P2rx3 P2X purinoceptor 3 in Mus musculus

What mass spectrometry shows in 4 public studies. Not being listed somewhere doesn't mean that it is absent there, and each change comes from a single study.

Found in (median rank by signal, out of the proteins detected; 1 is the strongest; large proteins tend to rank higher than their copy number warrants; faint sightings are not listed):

dorsal root ganglion [rank 3400 of 8800 (2 studies, 3200 to 3600)]

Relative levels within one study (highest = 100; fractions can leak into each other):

dorsal root ganglion 100, sciatic nerve 25

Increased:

Lsd1 knockout vs wild type [mouse CCE embryonic stem cells]: 2.8-fold (n=4)

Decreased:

wild-type LSD1 rescue vs Lsd1 knockout [mouse CCE embryonic stem cells]: 2.2-fold (n=4)
catalytic-mutant LSD1 (A540E/K662A) rescue vs Lsd1 knockout [mouse CCE embryonic stem cells]: 1.9-fold (n=4)

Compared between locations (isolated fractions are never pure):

dorsal spinal cord vs dorsal root ganglia [Mus musculus]: quantified only in DRG (n=6)
cranial vs spinal motor neurons, both untreated at 0 h [Mus musculus]: 5.5-fold higher (n=2)